# PCLO (Protein piccolo) in Homo sapiens [Q9Y6V0]

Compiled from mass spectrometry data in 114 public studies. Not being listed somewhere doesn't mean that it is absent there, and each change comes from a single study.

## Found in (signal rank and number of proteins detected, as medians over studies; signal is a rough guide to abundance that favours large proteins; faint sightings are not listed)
PSN1 cells | no. 110 of 8900 (1 study)
iPSC-derived cortical neurons | no. 120 of 4600 (1 study)
premotor cortex | no. 240 of 3700 (1 study)
middle temporal gyrus | no. 320 of 3200 (1 study)
motor cortex | no. 350 of 3000 (1 study)
sensorimotor cortex | no. 380 of 3200 (1 study)
high-grade glioma | no. 480 of 4600 (1 study)
hippocampus | no. 460 of 4100 (4 studies, 280 to 1100)
CA1 region of hippocampus | no. 540 of 5300 (1 study)
prefrontal cortex | no. 610 of 5100 (2 studies, 100 to 1100)
entorhinal cortex | no. 630 of 4800 (1 study)
dorsolateral prefrontal cortex | no. 530 of 2800 (1 study)
hippocampal graft (Homo sapiens with Mus musculus) | no. 940 of 7600 (1 study)
perirhinal cortex | no. 760 of 4900 (1 study)
skeletal muscle fibers | no. 710 of 2600 (2 studies, 270 to 1200)
induced neurons | no. 1200 of 6400 (3 studies, 16 to 3700)
trophectoderm-like cells | no. 1500 of 8600 (1 study)
frontal cortex | no. 980 of 3500 (4 studies, 340 to 1800)
MO3.13 cells | no. 710 of 1700 (1 study)
cerebellar cortex | no. 690 of 1500 (1 study)
cerebellum | no. 1200 of 3700 (5 studies, 660 to 2000)
medulla oblongata | no. 1100 of 2900 (1 study)
T-REx-293 cells | no. 2000 of 8900 (1 study)
dentate gyrus | no. 1500 of 4900 (1 study)
temporal cortex | no. 1600 of 4800 (2 studies, 1400 to 1700)
substantia nigra | no. 1800 of 5000 (2 studies, 1200 to 2300)
cerebral cortex | no. 1900 of 5500 (5 studies, 270 to 2400)
Merkel cell carcinoma xenograft tumor (Homo sapiens with Mus musculus) | no. 2800 of 11000 (1 study)
temporal lobe | no. 1800 of 3800 (1 study)
kidney tubules | no. 2100 of 5000 (1 study)
midbrain organoids | no. 2300 of 6300 (1 study)
exocrine pancreas | no. 2700 of 6700 (1 study)
brain | no. 2200 of 4500 (4 studies, 1700 to 3800)
skeletal muscle | no. 2400 of 5100 (1 study)
iPSC-derived neural cells | no. 3100 of 8300 (1 study)
parietal cortex | no. 2100 of 3700 (1 study)
bronchial epithelial cells (Homo sapiens with Severe acute respiratory syndrome-related coronavirus) | no. 2500 of 5400 (1 study)
occipital cortex | no. 2200 of 3800 (1 study)
pheochromocytoma cells | no. 2200 of 3600 (1 study)
pancreatic islets | no. 2700 of 5200 (2 studies, 2400 to 2900)
OVCAR-3 cells | no. 3200 of 7300 (1 study)
ovarian carcinoma | no. 2500 of 4400 (1 study)
OV81.2 cells | no. 3300 of 7200 (1 study)
bronchial epithelial cells (Homo sapiens with Severe acute respiratory syndrome coronavirus 2) | no. 2900 of 5400 (1 study)
SK-MEL-2 cells | no. 3500 of 8000 (1 study)
iPSC-derived dopaminergic neurons | no. 3900 of 8800 (1 study)
medulloblastoma | no. 3600 of 7200 (1 study)
lymphoma cell lines | no. 4100 of 9100 (1 study)
HUVEC | no. 3500 of 6500 (1 study)
pluripotent stem cell-derived neurons | no. 2800 of 4100 (1 study)
prostate cancer cells | no. 4500 of 9600 (1 study)
iPSC-derived myoblasts | no. 3400 of 5700 (1 study)
PEO1 cells | no. 3700 of 6300 (1 study)
SH-SY5Y cells | no. 3900 of 6600 (4 studies, 1600 to 5000)
iPSC-derived cardiac cells | no. 4000 of 6800 (1 study)
KM12C cells | no. 4000 of 6800 (1 study)
U1 cells (Homo sapiens with Human immunodeficiency virus 1) | no. 4000 of 6400 (1 study)
cerebral organoids | no. 4300 of 7500 (3 studies, 2900 to 4800)
KM12SM cells | no. 4100 of 6700 (1 study)
HT-1080 cells | no. 4600 of 8200 (1 study)
MEL202 R625G-DEG cells | no. 4700 of 7900 (1 study)
U937 cells | no. 4200 of 6400 (1 study)
kidney cortex | no. 4200 of 6200 (1 study)
iPSC-derived neuronal cells | no. 4700 of 7600 (1 study)
pancreatic neuroendocrine neoplasm | no. 4600 of 7000 (1 study)
OV231 cells | no. 4900 of 7200 (1 study)
SK-MEL-28 cells | no. 7400 of 11000 (1 study)

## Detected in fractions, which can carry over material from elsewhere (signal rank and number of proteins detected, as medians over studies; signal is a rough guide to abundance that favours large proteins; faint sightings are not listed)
brain, sarkosyl-insoluble fraction | no. 16 of 2500 (1 study)
angular gyrus, sarkosyl-insoluble fraction | no. 37 of 7500 (1 study)
cerebral cortex, synaptoneurosomes | no. 81 of 5400 (1 study)
retina, lysis buffer extract | no. 74 of 4400 (1 study)
SU-DHL-5 cells, chromatin | no. 70 of 3400 (1 study)
HIPEC cells, extracellular vesicles | no. 77 of 2200 (1 study)
HIPEC cells, extracellular vesicles (Homo sapiens with Human betaherpesvirus 5) | no. 110 of 2300 (1 study)
cerebral cortex, insoluble fraction | no. 85 of 1200 (1 study)
hippocampus, extracellular vesicles | no. 110 of 870 (1 study)
MCF-12F cells, mitochondria | no. 180 of 2100 (1 study)
hippocampus, lysis buffer extract | no. 260 of 4300 (1 study)
cerebral cortex, sarkosyl-insoluble fraction | no. 190 of 1800 (1 study)
hippocampus, RIPA buffer extract | no. 350 of 4200 (1 study)
caudate nucleus, extracellular vesicles | no. 230 of 840 (1 study)
skeletal muscle, mitochondria-enriched fraction | no. 290 of 1100 (1 study)
retina, RIPA buffer extract | no. 600 of 4600 (1 study)
T47D cells, mitochondria | no. 550 of 2100 (1 study)
angular gyrus, Sarkosyl-soluble fraction | no. 1000 of 4000 (1 study)

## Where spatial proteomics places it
cytoplasm (UniProt gives presynaptic active zone) | MRC-5 cells, fibroblasts
plasma membrane (UniProt gives presynaptic active zone) | iNeurons

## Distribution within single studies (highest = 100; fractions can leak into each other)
SUM149PT cells 100, HCC1419 cells 98, T47D cells 94, HCC38 cells 94, down to CAL-51 cells 51
HCC1599 cells 100, HCC2157 cells 68, MDA-MB-231 cells 62, HCC1937 cells 53, down to MDA-MB-453 cells 42

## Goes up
human A673 Ewing sarcoma cells; 3D culture vs 2D adherent culture, control shGFP cells: 1.5x (n=3)
human A673 Ewing sarcoma cells with doxycycline-inducible EWSR1-FLI1 shRNA; doxycycline-induced EWSR1-FLI1 knockdown vs untreated: 2.6x (n=3)
human ASC/TERT1 adipose-derived mesenchymal stem cells carrying an empty vector; osteogenic induction for 14 days vs growth medium (day 0), mock control cells: 5.8x (n=3)
human CHLA-10 Ewing sarcoma cells with doxycycline-inducible EWSR1-FLI1 shRNA; doxycycline-induced EWSR1-FLI1 knockdown vs untreated: 2.1x (n=3)
10-week cortical organoids differentiated from human induced pluripotent stem cells vs human induced pluripotent stem cells (UCLiOO017-A-1 line); cortical organoids (IDMA medium) vs undifferentiated iPSCs: quantified only in IDMA organoid (n=3)
10-week cortical organoids differentiated from human induced pluripotent stem cells vs human induced pluripotent stem cells (UCLiOO017-A-1 line); cortical organoids (BrainPhys medium) vs undifferentiated iPSCs: quantified only in BrainPhys organoid (n=3)
human neural stem cells differentiated in culture for 14 days vs human neural stem cells in culture; 14 days of differentiation (PBS) vs undifferentiated: quantified only in PBS (n=3)
human EW-22 Ewing sarcoma cells with doxycycline-inducible EWSR1-FLI1 shRNA; doxycycline-induced EWSR1-FLI1 knockdown vs untreated: 1.9x (n=3)
human EW-7 Ewing sarcoma cells with doxycycline-inducible EWSR1-FLI1 shRNA; doxycycline-induced EWSR1-FLI1 knockdown vs untreated: 2.9x (n=3)
human HEK cells with inducible His-tagged SPG7; doxycycline-induced SPG7 E409Q vs uninduced (DMSO): 1.5x (n=5)
human HEK293T cells; MG132 vs DMSO in complete medium: 4.6x (n=4)
human HT-1080 fibrosarcoma cells; elesclomol with CuCl2 vs vehicle (DMSO): 1.6x (n=3)
human hiPSC-derived Ngn2-induced neurons vs human hiPSCs; Ngn2-induced neurons (18 days) vs hiPSCs: 16x (n=2)
H9 human embryonic stem cells differentiating into induced neurons by NGN2 induction; day 2 vs day 0 of neuronal differentiation: 1.5x (n=2)
H9 human embryonic stem cells differentiating into induced neurons by NGN2 induction; day 4 vs day 0 of neuronal differentiation: 3.6x (n=2)
H9 human embryonic stem cells differentiating into induced neurons by NGN2 induction; day 6 vs day 0 of neuronal differentiation: 4.1x (n=2)
H9 human embryonic stem cells differentiating into induced neurons by NGN2 induction; day 8 vs day 0 of neuronal differentiation: 5.8x (n=2); this study has 2 more such comparisons
human iPSC-derived NGN2-induced glial-free excitatory neurons (igNeurons) differentiated from iPSCs; 9 days of differentiation vs undifferentiated iPSCs: 3.5x (n=3)
human iPSC-derived cells carrying doxycycline-inducible NGN2, cultured feeder-free; day 7 of neuronal induction vs undifferentiated iPSCs: quantified only in Day 7 neurons (n=3)
human iPSC-derived cells carrying doxycycline-inducible NGN2, cultured feeder-free; day 14 of neuronal induction vs undifferentiated iPSCs: quantified only in Day 14 neurons (n=3)
human KOLF2.1J iPSCs differentiated into neurons in culture; day 10 of neuronal differentiation vs undifferentiated iPSCs: 2.7x (n=5)
human KOLF2.1J iPSCs differentiated into neurons in culture; day 14 of neuronal differentiation vs undifferentiated iPSCs: 5.1x (n=5)
human KOLF2.1J iPSCs differentiated into neurons in culture; day 21 of neuronal differentiation vs undifferentiated iPSCs: 6.1x (n=5)
human KOLF2.1J iPSCs differentiated into neurons in culture; day 28 of neuronal differentiation vs undifferentiated iPSCs: 9.1x (n=5)
human high-grade serous ovarian cancer cells; BCL2 inhibitor (72 h) vs DMSO: 2.8x (n=3)
human RD-ES Ewing sarcoma cells with doxycycline-inducible EWSR1-FLI1 shRNA; doxycycline-induced EWSR1-FLI1 knockdown vs untreated: 2.1x (n=3)
human ReNcell neural stem cells differentiated into neurons; day 8 vs day 0 of neuronal induction, 2D culture: 1.4x (n=2)
human ReNcell neural stem cells differentiated into neurons; day 18 vs day 0 of neuronal induction, 2D culture: 1.6x (n=2)
human SK-N-BE2 neuroblastoma cells expressing Cas9; MPP8 knockout vs non-targeting control: quantified only in MPP8 knockout (n=3)
intact dorsal forebrain-enriched telencephalic organoids grown from human H9 embryonic stem cells; day 90 vs day 60: 1.4x (n=3)

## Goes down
human CHLA-25 Ewing sarcoma cells with doxycycline-inducible EWSR1-ERG shRNA; doxycycline-induced EWSR1-ERG knockdown vs untreated: 2.5x (n=3)
human EW-3 Ewing sarcoma cells with doxycycline-inducible EWSR1-ERG shRNA; doxycycline-induced EWSR1-ERG knockdown vs untreated: 1.6x (n=3)
human GSC456 glioblastoma stem cells; YRDC knockdown vs control knockdown, both in high threonine medium: 1.8x (n=4)
human induced pluripotent stem cells 201B7 vs human dermal fibroblasts HDF1388 in culture; iPSC 201B7 vs parental dermal fibroblasts: 3.5x (n=3)
human iPSC-derived (KOLF2.1J) neurons differentiated for 21 days; H1N1 (MOI 5, 5 days) vs mock infection: 1.6x (n=3)
human iPSC-derived (KOLF2.1J) neurons differentiated for 21 days; HSV-1 (MOI 0.1, 5 days) vs mock infection: 1.8x (n=3)
human iPSC-derived (KOLF2.1J) neurons differentiated for 21 days; HSV-1 (MOI 1, 5 days) vs mock infection: 1.9x (n=3)
immortalized human KM155C25 skeletal muscle satellite cells; differentiation day 4 (96 h) vs proliferating myoblasts (day -1): 1.5x (n=3)
human SH-SY5Y neuroblastoma cells; differentiation for 10 days vs undifferentiated, wild type: 2x (n=3)

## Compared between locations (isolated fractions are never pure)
extracellular vesicles isolated by density gradient from postmortem brain tissue of individuals with Alzheimer's disease; density fraction 4 (endo-lysosomal-enriched EVs) vs fraction 1 (plasma membrane-enriched EVs): 1.6x lower (n=8)
extracellular vesicles isolated by density gradient from postmortem brain tissue of individuals with Alzheimer's disease; density fraction 8 vs fraction 1: 2.2x lower (n=5)
cortical brain tissue of healthy adult humans; isolated cerebral vessels vs bulk cortical tissue: 6.8x lower (n=4)
human neural stem cells; nucleus vs whole cell input: 2x higher (n=4)

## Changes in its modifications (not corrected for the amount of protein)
S1349 phosphorylation (Q9Y6V0): human skin-derived mast cells cultured from skin; SCF (8 min) vs untreated: 1.6x lower (n=3)
S1349 phosphorylation (Q9Y6V0): human skin-derived mast cells cultured from skin; SCF (30 min) vs untreated: 2.7x lower (n=3)
S1349 phosphorylation (Q9Y6V0): human skin-derived mast cells cultured from foreskin tissue; SCF (8 min) vs untreated: 1.6x lower (n=3)
S1349 phosphorylation (Q9Y6V0): human skin-derived mast cells cultured from foreskin tissue; SCF (30 min) vs untreated: 2.7x lower (n=3)
S3628 phosphorylation (Q9Y6V0): human ML-1 cells; 10% serum (10 min) vs untreated: 4x lower (n=4)
S656 phosphorylation (Q9Y6V0): human HaCaT cells; 10% serum (10 min) vs untreated: 14x lower (n=4)
S895 phosphorylation (Q9Y6V0): human ML-1 cells; 10% serum (10 min) vs untreated: 2.9x higher (n=4)
S906 phosphorylation (Q9Y6V0): human hepatocellular carcinoma cells, phosphopeptide-enriched; glucagon vs vehicle: 3.6x higher (n=4)